CCDC144CP (Putative coiled-coil domain-containing protein 144C) in Homo sapiens

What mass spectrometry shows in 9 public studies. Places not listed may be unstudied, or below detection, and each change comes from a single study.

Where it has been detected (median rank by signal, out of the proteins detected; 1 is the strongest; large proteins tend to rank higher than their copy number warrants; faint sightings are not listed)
• urinary bladder  no. 600 of 1600 (1 study)
• iPSC-derived neural stem cells  no. 790 of 1500 (1 study)
• iPSC-derived neural stem cells (Homo sapiens with Zika virus)  no. 800 of 1500 (1 study)
• iPSC-derived neural stem cells (Homo sapiens with Dengue virus)  no. 820 of 1500 (1 study)
• LPS141 cells  no. 1700 of 6600 (1 study)
• decidua  no. 1200 of 1900 (1 study)
• cerebral organoids  no. 3800 of 6100 (1 study)
• SEM cells  no. 4400 of 8100 (1 study)
• valve interstitial cells  no. 4600 of 7600 (1 study)
• A-498 cells  no. 5100 of 7400 (1 study)

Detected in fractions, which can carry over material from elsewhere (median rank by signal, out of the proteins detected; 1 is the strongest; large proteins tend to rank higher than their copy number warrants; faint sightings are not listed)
• HEK293T cells, SEC61b-positive ER membrane vesicles  no. 460 of 1700 (1 study)

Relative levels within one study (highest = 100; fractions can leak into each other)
• fractions of HEK293T cells: SEC61b-positive ER membrane vesicles 100, microsomes 23, whole 16